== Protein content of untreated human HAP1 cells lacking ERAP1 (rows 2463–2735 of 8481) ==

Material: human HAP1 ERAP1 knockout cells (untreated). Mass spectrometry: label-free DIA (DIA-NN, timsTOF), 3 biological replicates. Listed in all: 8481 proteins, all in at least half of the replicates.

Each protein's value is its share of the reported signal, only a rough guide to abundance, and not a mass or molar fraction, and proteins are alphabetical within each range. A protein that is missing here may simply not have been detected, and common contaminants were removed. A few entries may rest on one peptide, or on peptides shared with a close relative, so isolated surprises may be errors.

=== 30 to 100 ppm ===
AACS [Q86V21]
AATF [Q9NY61]
ACSL3 [O95573]
ACTB [P60709]
ACVR1 [Q04771]
ADD3 [Q9UEY8]
ADPGK [Q9BRR6]
AFDN [P55196]
AGA [P20933]
AIP [O00170]
AKAP13 [Q12802]
ALDH4A1 [P30038]
AMPD2 [Q01433]
ANLN [Q9NQW6]
ARFGAP1 [Q8N6T3]
ARHGEF7 [Q14155]
ARID2 [Q68CP9]
ASCC3 [Q8N3C0]
ATAD2 [Q6PL18]
ATL3 [Q6DD88]
ATP13A1 [Q9HD20]
BACC1 [Q8IXM2]
BCOR [Q6W2J9]
BIRC6 [Q9NR09]
BPNT1 [O95861]
BPTF [Q12830]
BUD13 [Q9BRD0]
C1orf52 [Q8N6N3]
CASK [O14936]
CASP3 [P42574]
CBLL1 [Q75N03]
CCDC12 [Q8WUD4]
CCDC47 [Q96A33]
CCND3 [P30281]
CDC20 [Q12834]
CFAP298 [P57076]
CHD3 [Q12873]
CHID1 [Q9BWS9]
CHMP7 [Q8WUX9]
CIAO2B [Q9Y3D0]
CLPB [Q9H078]
CLU [P10909]
COA7 [Q96BR5]
COASY [Q13057]
COG4 [Q9H9E3]
COMMD4 [Q9H0A8]
COX6C [P09669]
CRABP1 [P29762]
CRNKL1 [Q9BZJ0]
CUL2 [Q13617]
CUL4A [Q13619]
CUTC [Q9NTM9]
CXADR [P78310]
CZIB [Q9NWV4]
DACH1 [Q9UI36]
DBT [P11182]
DDX10 [Q13206]
DDX31 [Q9H8H2]
DDX51 [Q8N8A6]
DDX52 [Q9Y2R4]
DERA [Q9Y315]
DHX29 [Q7Z478]
DHX37 [Q8IY37]
DNPEP [Q9ULA0]
DPP7 [Q9UHL4]
EARS2 [Q5JPH6]
ECI2 [O75521]
EEA1 [Q15075]
EHMT1 [Q9H9B1]
ELF2 [Q15723]
ERMN [Q8TAM6]
EXOC2 [Q96KP1]
EXOSC3 [Q9NQT5]
EXOSC5 [Q9NQT4]
FADS1 [O60427]
FAM136A [Q96C01]
FAM50A [Q14320]
FCF1 [Q9Y324]
FIP1L1 [Q6UN15]
FLOT2 [Q14254]
FMR1 [Q06787]
FRG1 [Q14331]
GAK [O14976]
GID8 [Q9NWU2]
GINS3 [Q9BRX5]
GINS4 [Q9BRT9]
GIT1 [Q9Y2X7]
GMFB [P60983]
GMPPA [Q96IJ6]
GNAI1 [P63096]
GOPC [Q9HD26]
GPM6A [P51674]
GPN3 [Q9UHW5]
GRAMD1A [Q96CP6]
GRHPR [Q9UBQ7]
GSTK1 [Q9Y2Q3]
GTF2F1 [P35269]
GTF3C2 [Q8WUA4]
GTF3C3 [Q9Y5Q9]
GTF3C5 [Q9Y5Q8]
HAGH [Q16775]
HJURP [Q8NCD3]
HNRNPLL [Q8WVV9]
HSD17B7 [P56937]
ICMT [O60725]
IGFBP2 [P18065]
INPPL1 [O15357]
INTS1 [Q8N201]
INTS9 [Q9NV88]
ITCH [Q96J02]
ITFG1 [Q8TB96]
ITGA2 [P17301]
KEAP1 [Q14145]
KIF1C [O43896]
KIF20A [O95235]
KIFC1 [Q9BW19]
KNTC1 [P50748]
LNPEP [Q9UIQ6]
LRBA [P50851]
LTV1 [Q96GA3]
MAGT1 [Q9H0U3]
MAP1S [Q66K74]
MCAT [Q8IVS2]
MEA1 [Q16626]
MED17 [Q9NVC6]
MED6 [O75586]
MID1IP1 [Q9NPA3]
MIF4GD [A9UHW6]
MPI [P34949]
MPRIP [Q6WCQ1]
MRPL11 [Q9Y3B7]
MRPL14 [Q6P1L8]
MRPL17 [Q9NRX2]
MRPL2 [Q5T653]
MRPL40 [Q9NQ50]
MRPL54 [Q6P161]
MRPL58 [Q14197]
MRPS26 [Q9BYN8]
MSMO1 [Q15800]
MTCH1 [Q9NZJ7]
NACC1 [Q96RE7]
NAXE [Q8NCW5]
NCAPD3 [P42695]
NCAPG2 [Q86XI2]
NCK1 [P16333]
NELFA [Q9H3P2]
NMD3 [Q96D46]
NME4 [O00746]
NOSIP [Q9Y314]
NPTN [Q9Y639]
NSD2 [O96028]
NT5DC1 [Q5TFE4]
NTHL1 [P78549]
NUDT12 [Q9BQG2]
NXT1 [Q9UKK6]
P4HA2 [O15460]
PALLD [Q8WX93]
PAM16 [Q9Y3D7]
PBRM1 [Q86U86]
PCM1 [Q15154]
PCYT1A [P49585]
PDXP [Q96GD0]
PEA15 [Q15121]
PEF1 [Q9UBV8]
PEX14 [O75381]
PIGT [Q969N2]
PIK3C2A [O00443]
PIK3R4 [Q99570]
PITRM1 [Q5JRX3]
PLD3 [Q8IV08]
PLEKHA5 [Q9HAU0]
POLD3 [Q15054]
POLE [Q07864]
POLR1B [Q9H9Y6]
POLR1D [P0DPB6]
PPIG [Q13427]
PPM1B [O75688]
PPP2R5E [Q16537]
PPT1 [P50897]
PTGR1 [Q14914]
PTPN2 [P17706]
PTPRF [P10586]
RAB3GAP1 [Q15042]
RAD18 [Q9NS91]
RAP1B [P61224]
RBBP5 [Q15291]
RBM42 [Q9BTD8]
RBMX2 [Q9Y388]
RCOR1 [Q9UKL0]
RHOG [P84095]
RHOT1 [Q8IXI2]
RMDN1 [Q96DB5]
RNF138 [Q8WVD3]
RNF2 [Q99496]
RNF20 [Q5VTR2]
RPAP1 [Q9BWH6]
RPAP3 [Q9H6T3]
RPS6KA3 [P51812]
RRAS2 [P62070]
RUFY1 [Q96T51]
SAAL1 [Q96ER3]
SAMD1 [Q6SPF0]
SAP30BP [Q9UHR5]
SBNO1 [A3KN83]
SCAF4 [O95104]
SCO2 [O43819]
SDF4 [Q9BRK5]
SENP3 [Q9H4L4]
SH3PXD2B [A1X283]
SHCBP1 [Q8NEM2]
SKIC2 [Q15477]
SLC25A24 [Q6NUK1]
SLC25A30 [Q5SVS4]
SLC25A33 [Q9BSK2]
SLC39A10 [Q9ULF5]
SLC44A1 [Q8WWI5]
SLK [Q9H2G2]
SMARCC2 [Q8TAQ2]
SNAP29 [O95721]
SNTB2 [Q13425]
SNX6 [Q9UNH7]
SORBS3 [O60504]
SPTBN2 [O15020]
SRBD1 [Q8N5C6]
STAM [Q92783]
STK4 [Q13043]
STOM [P27105]
STXBP1 [P61764]
SUN2 [Q9UH99]
SYAP1 [Q96A49]
TAF9B [Q9HBM6]
TBC1D15 [Q8TC07]
TBCC [Q15814]
TBCE [Q15813]
TBL1XR1 [Q9BZK7]
TEX264 [Q9Y6I9]
TFCP2 [Q12800]
TFIP11 [Q9UBB9]
TJP1 [Q07157]
TJP2 [Q9UDY2]
TK1 [P04183]
TLN2 [Q9Y4G6]
TMED3 [Q9Y3Q3]
TMEM123 [Q8N131]
TMEM30A [Q9NV96]
TMX2 [Q9Y320]
TMX3 [Q96JJ7]
TOE1 [Q96GM8]
TP53RK [Q96S44]
TPM2 [P07951]
TRIM24 [O15164]
TRIP6 [Q15654]
TSNAX [Q99598]
UBE2H [P62256]
UBE2Z [Q9H832]
UPF3B [Q9BZI7]
URB1 [O60287]
URB2 [Q14146]
USP15 [Q9Y4E8]
USP8 [P40818]
WASF2 [Q9Y6W5]
WBP2 [Q969T9]
WDR6 [Q9NNW5]
WNK1 [Q9H4A3]
WRAP53 [Q9BUR4]
WTAP [Q15007]
YIPF6 [Q96EC8]
YTHDC2 [Q9H6S0]
ZMYM2 [Q9UBW7]
ZMYM3 [Q14202]
ZNF638 [Q14966]
ZNF706 [Q9Y5V0]
ZW10 [O43264]